# Drosophila melanogaster Glutathione S transferase O2, isoform B (GstO2)

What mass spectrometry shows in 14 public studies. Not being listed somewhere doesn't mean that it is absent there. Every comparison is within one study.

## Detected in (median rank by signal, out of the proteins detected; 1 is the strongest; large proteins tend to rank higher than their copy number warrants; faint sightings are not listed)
• prepupa	no. 460 of 6900 (1 study)
• testis	no. 560 of 5700 (1 study)
• larva	no. 580 of 5100 (2 studies, 550 to 620)
• midgut	no. 380 of 1900 (2 studies, 290 to 470)
• embryo	no. 400 of 1600 (1 study)
• S2R+ cells	no. 670 of 4200 (1 study)
• head	no. 950 of 5300 (3 studies, 530 to 1200)
• S2 cells (Drosophila melanogaster with Cricket paralysis virus)	no. 540 of 1400 (1 study)
• S2 cells	no. 560 of 1400 (1 study)
• flight muscle	no. 1100 of 2200 (1 study)

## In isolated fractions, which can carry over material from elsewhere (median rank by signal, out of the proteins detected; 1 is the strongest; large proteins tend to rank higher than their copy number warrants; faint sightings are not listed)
• L2-4 cells, cytoplasm	no. 520 of 3300 (1 study)
• L2-4 cells, membranes	no. 820 of 3900 (1 study)

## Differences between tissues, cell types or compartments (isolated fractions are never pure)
• jump muscle vs flight muscle, in Drosophila melanogaster: 1.7-fold lower (n=2)